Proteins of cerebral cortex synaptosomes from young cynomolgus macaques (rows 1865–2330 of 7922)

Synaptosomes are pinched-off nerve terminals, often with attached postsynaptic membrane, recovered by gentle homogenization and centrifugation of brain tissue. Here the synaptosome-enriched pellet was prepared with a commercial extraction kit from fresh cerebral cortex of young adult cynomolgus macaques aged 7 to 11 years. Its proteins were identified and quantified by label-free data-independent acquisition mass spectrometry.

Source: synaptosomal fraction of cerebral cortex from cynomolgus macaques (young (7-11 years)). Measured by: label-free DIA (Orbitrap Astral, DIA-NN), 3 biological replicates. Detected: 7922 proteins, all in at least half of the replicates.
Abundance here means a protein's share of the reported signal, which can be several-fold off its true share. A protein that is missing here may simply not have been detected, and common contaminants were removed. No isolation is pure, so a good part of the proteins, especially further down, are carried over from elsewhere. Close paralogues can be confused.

rank,symbol,protein_name,abundance (ppm)
1865,ASTN1,Astrotactin 1,65
1866,A0A7N9D2A4,Uncharacterized protein,65
1867,AARSD1,Alanyl-tRNA synthetase domain containing 1,65
1868,AP3S1,Adaptor related protein complex 3 subunit sigma 1,65
1869,MAPK8IP3,Mitogen-activated protein kinase 8 interacting protein 3,65
1870,A0A2K5VEG7,Uncharacterized protein,65
1871,GATC,"Glutamyl-tRNA(Gln) amidotransferase subunit C, mitochondrial",65
1872,NLGN4Y,Neuroligin 4 Y-linked,65
1873,A0A2K5WIE3,Immunoglobulin-binding protein 1,65
1874,TBCC,Tubulin folding cofactor C,65
1875,GNL1,Guanine nucleotide-binding protein-like 1,65
1876,SERPINB1,Serpin family B member 1,65
1877,UNC13A,Unc-13 homolog A,64
1878,CASKIN2,CASK interacting protein 2,64
1879,DCLK2,non-specific serine/threonine protein kinase,64
1880,SEC23A,Protein transport protein SEC23,64
1881,MCAM,Melanoma cell adhesion molecule,64
1882,KARS1,Lysine--tRNA ligase,64
1883,IGSF1,Immunoglobulin superfamily member 1,64
1884,PAICS,Phosphoribosylaminoimidazole carboxylase,64
1885,A0A7N9CY32,NADP-dependent oxidoreductase domain-containing protein,64
1886,MAP2K6,mitogen-activated protein kinase kinase,64
1887,MRPL37,Large ribosomal subunit protein mL37,64
1888,AGAP2,"ArfGAP with GTPase domain, ankyrin repeat and PH domain 2",64
1889,BEGAIN,Brain enriched guanylate kinase associated,64
1890,GPCPD1,Glycerophosphocholine phosphodiesterase 1,64
1891,A0A2K5UI73,APC membrane recruitment protein 2,64
1892,ITFG1,T-cell immunomodulatory protein,64
1893,PSMD3,"Proteasome 26S subunit, non-ATPase 3",64
1894,CCDC92,Coiled-coil domain containing 92,64
1895,F3,Tissue factor,64
1896,COPS5,COP9 signalosome subunit 5,63
1897,FUBP1,Far upstream element binding protein 1,63
1898,SYNRG,Synergin gamma,63
1899,RDX,Radixin,63
1900,FXN,"Frataxin, mitochondrial",63
1901,EIF2S2,Eukaryotic translation initiation factor 2 subunit 2,63
1902,HMGB1,High mobility group protein B1,63
1903,GNS,N-acetylglucosamine-6-sulfatase,63
1904,NISCH,Nischarin,63
1905,COQ6,"Ubiquinone biosynthesis monooxygenase COQ6, mitochondrial",63
1906,CLNS1A,Methylosome subunit pICln,63
1907,LYRM9,LYR motif-containing protein 9,63
1908,NPTX2,Neuronal pentraxin 2,63
1909,PPP2R5D,Serine/threonine-protein phosphatase 2A 56 kDa regulatory subunit,63
1910,ARSA,Arylsulfatase A,63
1911,SCN1A,Sodium channel protein,62
1912,CACNA2D2,Calcium voltage-gated channel auxiliary subunit alpha2delta 2,62
1913,LSM14A,LSM14A mRNA processing body assembly factor,62
1914,ARHGAP32,Rho GTPase activating protein 32,62
1915,TIMM10B,Mitochondrial import inner membrane translocase subunit,62
1916,PIP4K2A,Phosphatidylinositol 5-phosphate 4-kinase type-2 alpha,62
1917,CSNK1G1,Casein kinase I isoform gamma-1,62
1918,FBXL16,F-box and leucine rich repeat protein 16,62
1919,XRCC6,X-ray repair cross complementing 6,62
1920,CLPX,Caseinolytic mitochondrial matrix peptidase chaperone subunit X,62
1921,TWF2,Twinfilin actin binding protein 2,62
1922,EPM2AIP1,EPM2A interacting protein 1,62
1923,NIF3L1,NIF3-like protein 1,62
1924,RAB27B,small monomeric GTPase,62
1925,PLXNA3,Plexin A3,62
1926,CIAPIN1,Anamorsin,62
1927,BCAM,Basal cell adhesion molecule (Lutheran blood group),62
1928,ARFIP2,ADP ribosylation factor interacting protein 2,62
1929,TK2,"Thymidine kinase 2, mitochondrial",62
1930,A0A2K5WFV2,Large ribosomal subunit protein eL34,62
1931,MAN2B2,Alpha-mannosidase,62
1932,CNTN3,Contactin 3,62
1933,OLFM3,Olfactomedin 3,61
1934,AVL9,AVL9 cell migration associated,61
1935,ATCAY,Caytaxin,61
1936,MYLK,"Myosin light chain kinase, smooth muscle",61
1937,FBXO41,F-box protein 41,61
1938,PLIN3,Perilipin,61
1939,EIF6,Eukaryotic translation initiation factor 6,61
1940,KANK2,KN motif and ankyrin repeat domains 2,61
1941,G6PD,glucose-6-phosphate dehydrogenase (NADP(+)),61
1942,MEAK7,MTOR-associated protein MEAK7,61
1943,C2CD5,C2 calcium dependent domain containing 5,61
1944,TANGO2,Transport and golgi organization 2 homolog,61
1945,STARD10,StAR related lipid transfer domain containing 10,60
1946,ATOX1,Copper transport protein ATOX1,60
1947,ADAP1,ArfGAP with dual PH domains 1,60
1948,A0A7N9CDU4,Coiled-coil-helix-coiled-coil-helix domain-containing protein 2,60
1949,EPN2,Epsin 2,60
1950,SLC9A2,Sodium/hydrogen exchanger,60
1951,RPL3,Large ribosomal subunit protein uL3,60
1952,DCC,DCC netrin 1 receptor,60
1953,IPCEF1,Interaction protein for cytohesin exchange factors 1,60
1954,TRUB1,TruB pseudouridine synthase family member 1,60
1955,EIF3H,Eukaryotic translation initiation factor 3 subunit H,60
1956,A0A2K5U351,AAA+ ATPase domain-containing protein,60
1957,GRIN1,Glutamate receptor,60
1958,A0A2K5WX78,Small ribosomal subunit protein uS8,60
1959,MRPL15,Large ribosomal subunit protein uL15m,60
1960,CCDC91,Coiled-coil domain containing 91,60
1961,PCDH7,Protocadherin 7,60
1962,NRP2,Neuropilin,60
1963,NRBP1,Nuclear receptor-binding protein,60
1964,LGI3,Leucine-rich repeat LGI family member 3,60
1965,RAB35,"RAB35, member RAS oncogene family",60
1966,PDK1,Protein-serine/threonine kinase,60
1967,CDH4,Cadherin-4,60
1968,PIP4K2C,Phosphatidylinositol 5-phosphate 4-kinase type-2 gamma,59
1969,RAP1GAP2,RAP1 GTPase activating protein 2,59
1970,LRP1B,LDL receptor related protein 1B,59
1971,A0A2K5V4L3,Retinol dehydrogenase 13,59
1972,TIMM44,Mitochondrial import inner membrane translocase subunit TIM44,59
1973,PPP2R2C,Serine/threonine-protein phosphatase 2A 55 kDa regulatory subunit B gamma isoform,59
1974,TAGLN2,Transgelin,59
1975,MRPL50,Large ribosomal subunit protein mL50,59
1976,FAM114A2,Family with sequence similarity 114 member A2,59
1977,HDHD3,Haloacid dehalogenase-like hydrolase domain-containing protein 3,59
1978,EIF2S1,Eukaryotic translation initiation factor 2 subunit 1,59
1979,KCNA1,Potassium voltage-gated channel subfamily A member 1,59
1980,FSD1L,Fibronectin type III and SPRY domain containing 1 like,59
1981,TARS1,threonine--tRNA ligase,59
1982,FAM81A,Family with sequence similarity 81 member A,59
1983,PACSIN2,Protein kinase C and casein kinase substrate in neurons 2,59
1984,GOLGA5,Golgin subfamily A member 5,59
1985,PLAA,Phospholipase A-2-activating protein,59
1986,CHMP2B,Charged multivesicular body protein 2B,59
1987,CRELD1,protein disulfide-isomerase,59
1988,STAC2,SH3 and cysteine rich domain 2,59
1989,CETN2,Centrin 2,59
1990,PPP1CB,Serine/threonine-protein phosphatase,58
1991,EDIL3,EGF like repeats and discoidin domains 3,58
1992,A0A2K5UE04,Small ribosomal subunit protein eS10,58
1993,SNRK,non-specific serine/threonine protein kinase,58
1994,RPL4,Large ribosomal subunit protein uL4,58
1995,SNX4,Sorting nexin 4,58
1996,PAIP1,Poly(A) binding protein interacting protein 1,58
1997,PSMD7,"Proteasome 26S subunit, non-ATPase 7",58
1998,CACNG2,Voltage-dependent calcium channel gamma-2 subunit,58
1999,MOXD1,Monooxygenase DBH like 1,58
2000,A0A2K5VH40,Ig-like domain-containing protein,58
2001,CACNB1,Voltage-dependent L-type calcium channel subunit beta-1,58
2002,AGL,Glycogen debranching enzyme,58
2003,SPAST,Spastin,58
2004,AHCYL2,Adenosylhomocysteinase like 2,58
2005,SSR4,Translocon-associated protein subunit delta,58
2006,TACC1,Transforming acidic coiled-coil containing protein 1,58
2007,COX3,Cytochrome c oxidase subunit 3,58
2008,RAB3GAP1,Rab3 GTPase-activating protein catalytic subunit,58
2009,CNOT10,CCR4-NOT transcription complex subunit 10,57
2010,FAM234B,Family with sequence similarity 234 member B,57
2011,TMEM11,Transmembrane protein 11,57
2012,SLC2A1,"Solute carrier family 2, facilitated glucose transporter member 1",57
2013,DDX4,Probable ATP-dependent RNA helicase DDX4,57
2014,RPS3A,Small ribosomal subunit protein eS1,57
2015,EEF1D,Elongation factor 1-delta,57
2016,MRPL9,Large ribosomal subunit protein bL9m,57
2017,MSN,Moesin,57
2018,LLGL1,LLGL scribble cell polarity complex component 1,57
2019,ANKRD24,Ankyrin repeat domain 24,57
2020,OSBP,Oxysterol-binding protein,57
2021,DNAJC11,DnaJ heat shock protein family (Hsp40) member C11,57
2022,I7GPK0,Phosphoserine phosphatase,57
2023,RTCA,RNA 3'-terminal phosphate cyclase,57
2024,APOD,Apolipoprotein D,57
2025,SNX30,Sorting nexin-30,57
2026,IP6K1,mannose-1-phosphate guanylyltransferase,57
2027,LYSMD1,LysM and putative peptidoglycan-binding domain-containing protein 1,57
2028,INPP1,"inositol-1,4-bisphosphate 1-phosphatase",57
2029,SACM1L,Phosphatidylinositol-3-phosphatase SAC1,57
2030,MVD,Diphosphomevalonate decarboxylase,57
2031,GBA1,Glucosylceramidase,57
2032,KIF5B,Kinesin-like protein,57
2033,PBLD,Phenazine biosynthesis like protein domain containing,57
2034,HNRNPA3,Heterogeneous nuclear ribonucleoprotein A3,57
2035,GK2,Glycerol kinase 2,57
2036,RRAGA,Ras-related GTP-binding protein,56
2037,GIPC1,GIPC PDZ domain containing family member 1,56
2038,FLNA,Filamin A,56
2039,GPRC5B,G protein-coupled receptor class C group 5 member B,56
2040,MAP7D2,MAP7 domain containing 2,56
2041,RSC1A1,Regulator of solute carriers 1,56
2042,RGS6,Regulator of G protein signaling 6,56
2043,FAM171B,Family with sequence similarity 171 member B,56
2044,LNPEP,Leucyl and cystinyl aminopeptidase,56
2045,CADPS2,Calcium dependent secretion activator 2,56
2046,ITPKA,Kinase,56
2047,LZTS3,Leucine zipper tumor suppressor family member 3,56
2048,LSM3,U6 snRNA-associated Sm-like protein LSm3,56
2049,BORCS5,BLOC-1-related complex subunit 5,56
2050,UBA3,NEDD8-activating enzyme E1 catalytic subunit,56
2051,NPLOC4,"NPL4 homolog, ubiquitin recognition factor",56
2052,ARL2,ADP-ribosylation factor-like protein 2,56
2053,A0A2K5WGW3,Large ribosomal subunit protein uL23m,56
2054,MRPS22,Mitochondrial ribosomal protein S22,56
2055,ARL15,ADP ribosylation factor like GTPase 15,56
2056,FAM3C,Protein FAM3C,56
2057,RABGGTA,Geranylgeranyl transferase type-2 subunit alpha,56
2058,WDR48,WD repeat-containing protein 48,56
2059,MEGF8,Multiple EGF like domains 8,56
2060,PLEKHA1,Pleckstrin homology domain containing A1,55
2061,ZNRD2,Zinc ribbon domain containing 2,55
2062,A0A2K5VCX7,Peripheral plasma membrane protein CASK,55
2063,LGALS1,Galectin,55
2064,RPL28,Large ribosomal subunit protein eL28,55
2065,PPFIA4,PTPRF interacting protein alpha 4,55
2066,STAT1,Signal transducer and activator of transcription,55
2067,STAU1,Staufen double-stranded RNA binding protein 1,55
2068,TM9SF4,Transmembrane 9 superfamily member,55
2069,NUBP2,Cytosolic Fe-S cluster assembly factor NUBP2,55
2070,CELF3,CUGBP Elav-like family member 3,55
2071,SPECC1,Sperm antigen with calponin homology and coiled-coil domains 1,55
2072,ARMC6,Armadillo repeat containing 6,55
2073,PPP1R12B,Protein phosphatase 1 regulatory subunit,55
2074,MTMR1,"Phosphatidylinositol-3,5-bisphosphate 3-phosphatase",55
2075,GCC2,GRIP and coiled-coil domain containing 2,55
2076,CABIN1,Calcineurin binding protein 1,55
2077,TRMT112,Multifunctional methyltransferase subunit TRM112-like protein,55
2078,GFRA2,GDNF family receptor alpha-2,55
2079,DNAJC19,Mitochondrial import inner membrane translocase subunit TIM14,55
2080,TSG101,Tumor susceptibility 101,55
2081,AMPD2,AMP deaminase,55
2082,ARFIP1,ADP ribosylation factor interacting protein 1,55
2083,PDP1,"[Pyruvate dehydrogenase [acetyl-transferring]]-phosphatase 1, mitochondrial",55
2084,PSMD11,26S proteasome non-ATPase regulatory subunit 11,55
2085,G7Q3B9,Transcription elongation factor A protein-like 3,54
2086,TRAPPC6B,Trafficking protein particle complex subunit 6B,54
2087,G7P471,"39S ribosomal protein L18, mitochondrial",54
2088,CRBN,Protein cereblon,54
2089,CPNE7,Copine 7,54
2090,NAP1L1,Nucleosome assembly protein 1 like 1,54
2091,FAT3,FAT atypical cadherin 3,54
2092,VCPIP1,ubiquitinyl hydrolase 1,54
2093,RABGAP1,RAB GTPase activating protein 1,54
2094,GRIN2B,Glutamate receptor,54
2095,A0A2K5UDP5,Programmed cell death protein 10 dimerisation domain-containing protein,54
2096,RMND1,Required for meiotic nuclear division 1 homolog,54
2097,A0A2K5TYP1,D-aspartate oxidase,54
2098,EIF2AK2,Eukaryotic translation initiation factor 2 alpha kinase 2,54
2099,COPB1,Coatomer subunit beta,54
2100,SNTB2,Syntrophin beta 2,54
2101,RARS1,"Arginine--tRNA ligase, cytoplasmic",54
2102,IPO5,Importin 5,54
2103,NEBL,Nebulette,54
2104,NARS1,"Asparagine--tRNA ligase, cytoplasmic",54
2105,LGALS3,Galectin,54
2106,COPA,Coatomer subunit alpha,54
2107,NCOA7,Nuclear receptor coactivator 7,53
2108,NOL3,Nucleolar protein 3,53
2109,PI4KA,1-phosphatidylinositol 4-kinase,53
2110,CYLD,Ubiquitin carboxyl-terminal hydrolase CYLD,53
2111,CDIP1,Cell death-inducing p53-target protein 1,53
2112,MPDU1,Mannose-P-dolichol utilization defect 1 protein,53
2113,HDHD5,Haloacid dehalogenase like hydrolase domain containing 5,53
2114,XPO1,Exportin 1,53
2115,ASPSCR1,"ASPSCR1 tether for SLC2A4, UBX domain containing",53
2116,TTC7B,Tetratricopeptide repeat domain 7B,53
2117,DYNLT3,Dynein light chain Tctex-type 3,53
2118,AQP4,Aquaporin-4,53
2119,INPP5A,inositol-polyphosphate 5-phosphatase,53
2120,NTRK3,NT-3 growth factor receptor,53
2121,SLC38A3,Solute carrier family 38 member 3,53
2122,RAE1,mRNA export factor,53
2123,HAX1,HCLS1 associated protein X-1,53
2124,GAPVD1,GTPase activating protein and VPS9 domains 1,53
2125,FAM171A1,Family with sequence similarity 171 member A1,53
2126,WNK1,non-specific serine/threonine protein kinase,53
2127,MAP2K3,mitogen-activated protein kinase kinase,53
2128,MBOAT7,Lysophospholipid acyltransferase 7,52
2129,UFD1,Ubiquitin recognition factor in ER associated degradation 1,52
2130,FERMT1,FERM domain containing kindlin 1,52
2131,BST1,ADP-ribosyl cyclase/cyclic ADP-ribose hydrolase,52
2132,MRPL49,Large ribosomal subunit protein mL49,52
2133,IDI1,Isopentenyl-diphosphate Delta-isomerase 1,52
2134,MAGI3,"Membrane-associated guanylate kinase, WW and PDZ domain-containing protein 3",52
2135,AIF1,Allograft inflammatory factor 1,52
2136,RAB15,"RAB15, member RAS oncogene family",52
2137,SERPINB9,Serpin family B member 9,52
2138,RPS21,Small ribosomal subunit protein eS21,52
2139,DCX,Doublecortin,52
2140,PITPNM1,Phosphatidylinositol transfer protein membrane associated 1,52
2141,A0A7N9CZM8,Tubulin/FtsZ 2-layer sandwich domain-containing protein,52
2142,FAM177A1,Family with sequence similarity 177 member A1,52
2143,A0A2K5W950,Ras-associated and pleckstrin homology domains-containing protein 1,52
2144,CRHBP,Corticotropin-releasing factor-binding protein,52
2145,PSMD9,26S proteasome non-ATPase regulatory subunit 9,52
2146,ISLR2,Immunoglobulin superfamily containing leucine rich repeat 2,52
2147,RAB3GAP2,RAB3 GTPase activating non-catalytic protein subunit 2,52
2148,DGKA,Diacylglycerol kinase,52
2149,HERC2,HECT-type E3 ubiquitin transferase,52
2150,PRPS1,Ribose-phosphate pyrophosphokinase 1,52
2151,RABL3,Rab-like protein 3,52
2152,CDIPT,CDP-diacylglycerol--inositol 3-phosphatidyltransferase,52
2153,PSMD6,26S proteasome non-ATPase regulatory subunit 6,52
2154,A0A2K5VX73,phosphopyruvate hydratase,52
2155,POFUT1,GDP-fucose protein O-fucosyltransferase 1,52
2156,CMTM4,CKLF like MARVEL transmembrane domain containing 4,52
2157,PLXNB1,Plexin B1,52
2158,SLC24A2,Solute carrier family 24 member 2,52
2159,DUSP23,protein-tyrosine-phosphatase,52
2160,A0A7N9CBG7,WNK lysine deficient protein kinase 2,52
2161,CARS1,"Cysteine--tRNA ligase, cytoplasmic",52
2162,FAM185A,Family with sequence similarity 185 member A,51
2163,SYAP1,Synapse associated protein 1,51
2164,FGFR1OP2,FGFR1 oncogene partner 2,51
2165,GOLGA3,Golgin A3,51
2166,NT5DC3,5'-nucleotidase domain containing 3,51
2167,A0A2K5WNK2,Laminin G domain-containing protein,51
2168,EFR3B,EFR3 homolog B,51
2169,LMNB2,Lamin B2,51
2170,PSMB9,Proteasome subunit beta,51
2171,NOVA1,RNA-binding protein Nova-1,51
2172,INPP4A,"phosphatidylinositol-3,4-bisphosphate 4-phosphatase",51
2173,RPL35,Large ribosomal subunit protein uL29,51
2174,ERC1,ELKS/RAB6-interacting/CAST family member 1,51
2175,SPG7,"SPG7 matrix AAA peptidase subunit, paraplegin",51
2176,TIAL1,TIA1 cytotoxic granule associated RNA binding protein like 1,51
2177,MCAT,Malonyl-CoA-acyl carrier protein transacylase,51
2178,SAFB2,Scaffold attachment factor B2,51
2179,A0A7N9D3E7,Small ribosomal subunit protein mS35 mitochondrial conserved domain-containing protein,51
2180,PDE12,Phosphodiesterase 12,51
2181,PRRC2C,Proline rich coiled-coil 2C,51
2182,MRPL46,Large ribosomal subunit protein mL46,51
2183,PLS1,Plastin 1,51
2184,OSBP2,Oxysterol-binding protein,51
2185,HYI,Putative hydroxypyruvate isomerase,51
2186,ERMN,Ermin,51
2187,CPNE4,Copine 4,50
2188,NECAB1,N-terminal EF-hand calcium binding protein 1,50
2189,MIA3,MIA SH3 domain ER export factor 3,50
2190,PDPK1,3-phosphoinositide-dependent protein kinase 1,50
2191,LRPAP1,LDL receptor related protein associated protein 1,50
2192,TGFBR2,TGF-beta receptor type-2,50
2193,EIF4G3,Eukaryotic translation initiation factor 4 gamma 3,50
2194,ALKBH6,AlkB homolog 6,50
2195,CAMSAP2,Calmodulin regulated spectrin associated protein family member 2,50
2196,PEF1,Peflin,50
2197,ANKRD34A,Ankyrin repeat domain 34A,50
2198,A0A2K5WID4,Uncharacterized protein,50
2199,GPSM1,G protein signaling modulator 1,50
2200,CRTC1,CREB regulated transcription coactivator 1,50
2201,TACO1,Translational activator of cytochrome c oxidase I,50
2202,KIAA1191,Putative monooxygenase p33MONOX,50
2203,IMPDH,Inosine-5'-monophosphate dehydrogenase,50
2204,APEX1,DNA repair nuclease/redox regulator APEX1,50
2205,SIPA1L1,Signal induced proliferation associated 1 like 1,50
2206,SEC24B,"SEC24 homolog B, COPII coat complex component",50
2207,FXR2,FMR1 autosomal homolog 2,50
2208,ANKRD17,Ankyrin repeat domain 17,50
2209,CCSAP,"Centriole, cilia and spindle associated protein",50
2210,EIF3F,Eukaryotic translation initiation factor 3 subunit F,50
2211,GLB1,Beta-galactosidase,50
2212,NKIRAS1,NF-kappa-B inhibitor-interacting Ras-like protein 1,50
2213,PLCXD3,Phosphatidylinositol specific phospholipase C X domain containing 3,50
2214,IPO7,Importin 7,50
2215,GJB6,Gap junction protein,50
2216,GGA1,"Golgi associated, gamma adaptin ear containing, ARF binding protein 1",49
2217,SNX5,Sorting nexin,49
2218,CD9,Tetraspanin,49
2219,PPM1A,Protein phosphatase 1A,49
2220,AGPAT1,1-acyl-sn-glycerol-3-phosphate acyltransferase,49
2221,CORO1B,Coronin,49
2222,NDUFAF5,"Arginine-hydroxylase NDUFAF5, mitochondrial",49
2223,A0A7N9CFR7,Protein FAM136A,49
2224,CTTNBP2,Cortactin-binding protein 2,49
2225,OPTN,Optineurin,49
2226,PEX19,Peroxisomal biogenesis factor 19,49
2227,A0A7N9CK20,Chloride intracellular channel protein,49
2228,A0A2K5VE09,"RAB, member RAS oncogene family like 6",49
2229,GSKIP,GSK3-beta interaction protein,49
2230,STRN4,Striatin 4,49
2231,RPS5,Small ribosomal subunit protein uS7,49
2232,RIC8A,Chaperone Ric-8A,49
2233,A0A2K5UTL9,Prothymosin alpha,49
2234,RFTN1,"Raftlin, lipid raft linker 1",49
2235,DOC2A,Double C2 domain alpha,49
2236,CAPG,"Capping actin protein, gelsolin like",49
2237,OSBPL1A,Oxysterol-binding protein,49
2238,RIMS1,Regulating synaptic membrane exocytosis 1,49
2239,ERLEC1,Endoplasmic reticulum lectin,49
2240,MFN2,Mitofusin 2,49
2241,ACTBL2,Actin beta like 2,49
2242,IBA57,Iron-sulfur cluster assembly factor IBA57,49
2243,ARMC10,Armadillo repeat containing 10,49
2244,EMC7,Endoplasmic reticulum membrane protein complex subunit 7,49
2245,ANXA2,Annexin,49
2246,NGEF,Neuronal guanine nucleotide exchange factor,48
2247,FLRT2,Fibronectin leucine rich transmembrane protein 2,48
2248,SLC25A46,Solute carrier family 25 member 46,48
2249,G3BP1,G3BP stress granule assembly factor 1,48
2250,ACSBG1,Long-chain-fatty-acid--CoA ligase ACSBG1,48
2251,NUCB2,Nucleobindin 2,48
2252,SPON1,Spondin-1,48
2253,GRIA1,Glutamate receptor 1,48
2254,MINK1,non-specific serine/threonine protein kinase,48
2255,USP7,Ubiquitin carboxyl-terminal hydrolase 7,48
2256,PITPNC1,Phosphatidylinositol transfer protein cytoplasmic 1,48
2257,PTPRA,Receptor-type tyrosine-protein phosphatase alpha,48
2258,ATG9A,Autophagy-related protein 9,48
2259,PPP1R14C,Protein phosphatase 1 regulatory subunit 14,48
2260,AP1G1,AP-1 complex subunit gamma,48
2261,CACNA2D3,Calcium voltage-gated channel auxiliary subunit alpha2delta 3,48
2262,KATNB1,Katanin p80 WD40 repeat-containing subunit B1,48
2263,A0A7N9CER0,Haptoglobin,48
2264,IARS1,isoleucine--tRNA ligase,48
2265,WASF2,Wiskott-Aldrich syndrome protein family member,48
2266,COQ8A,"Atypical kinase COQ8A, mitochondrial",48
2267,PTPRN,Protein tyrosine phosphatase receptor type N,48
2268,TM9SF2,Transmembrane 9 superfamily member,48
2269,A0A2K5U3W6,N-acyl-aliphatic-L-amino acid amidohydrolase,48
2270,GALE,UDP-glucose 4-epimerase,48
2271,RGS14,Regulator of G protein signaling 14,48
2272,SEC61B,Protein transport protein Sec61 subunit beta,48
2273,PPOX,Protoporphyrinogen oxidase,48
2274,RPL17,Large ribosomal subunit protein uL22,48
2275,ASPA,Aspartoacylase,48
2276,FAAH,fatty acid amide hydrolase,48
2277,CNNM4,Metal transporter,48
2278,GOLM2,Protein GOLM2,48
2279,NUDT21,Cleavage and polyadenylation specificity factor subunit 5,47
2280,RYR2,Ryanodine receptor 2,47
2281,LSM12,LSM12 homolog,47
2282,GABRB1,Gamma-aminobutyric acid type A receptor subunit beta1,47
2283,RTN4IP1,Reticulon 4 interacting protein 1,47
2284,NRAS,small monomeric GTPase,47
2285,KIF3C,Kinesin-like protein,47
2286,PTPN9,Protein tyrosine phosphatase non-receptor type 9,47
2287,GGT7,Glutathione hydrolase,47
2288,YKT6,YKT6 v-SNARE homolog,47
2289,TNS3,Tensin 3,47
2290,ATP6V1D,V-type proton ATPase subunit D,47
2291,GAD1,Glutamate decarboxylase 1,47
2292,ITGB8,Integrin beta,47
2293,CELF4,CUGBP Elav-like family member 4,47
2294,CPOX,coproporphyrinogen oxidase,47
2295,PLXNA2,Plexin A2,47
2296,KCNMA1,Calcium-activated potassium channel subunit alpha-1,47
2297,LMNA,Lamin A/C,47
2298,RNF214,Ring finger protein 214,47
2299,GAMT,Guanidinoacetate N-methyltransferase,47
2300,ATXN2,Ataxin 2,47
2301,TSC22D2,TSC22 domain family member 2,47
2302,G8F3N2,RING-type domain-containing protein,47
2303,KCNC1,Potassium voltage-gated channel subfamily C member 1,47
2304,GART,Trifunctional purine biosynthetic protein adenosine-3,47
2305,EXOC7,Exocyst complex component 7,46
2306,MTMR2,Myotubularin-related protein 2,46
2307,MEMO1,Protein MEMO1,46
2308,OCRL,phosphoinositide 5-phosphatase,46
2309,CD44,CD44 antigen,46
2310,A0A2K5U3Y9,N-acyl-aliphatic-L-amino acid amidohydrolase,46
2311,PTPRT,protein-tyrosine-phosphatase,46
2312,PPP1R13B,Protein phosphatase 1 regulatory subunit 13B,46
2313,STX16,Syntaxin 16,46
2314,CUL2,Cullin-2,46
2315,WDFY1,WD repeat and FYVE domain containing 1,46
2316,MTSS2,MTSS I-BAR domain containing 2,46
2317,ARFGAP2,ADP-ribosylation factor GTPase-activating protein 2,46
2318,APOE,Apolipoprotein E,46
2319,BCAR1,"BCAR1 scaffold protein, Cas family member",46
2320,PCDHAC2,"Protocadherin alpha subfamily C, 2",46
2321,PARS2,proline--tRNA ligase,46
2322,ECHDC1,Ethylmalonyl-CoA decarboxylase,46
2323,THSD7A,Thrombospondin type 1 domain containing 7A,46
2324,PYM1,"PYM homolog 1, exon junction complex associated factor",46
2325,CUL3,Cullin 3,46
2326,ENTPD2,Ectonucleoside triphosphate diphosphohydrolase 2,46
2327,EHD1,EH domain containing 1,46
2328,MAP2K2,Dual specificity mitogen-activated protein kinase kinase 2,46
2329,MRPL13,"39S ribosomal protein L13, mitochondrial",46
2330,GGH,folate gamma-glutamyl hydrolase,46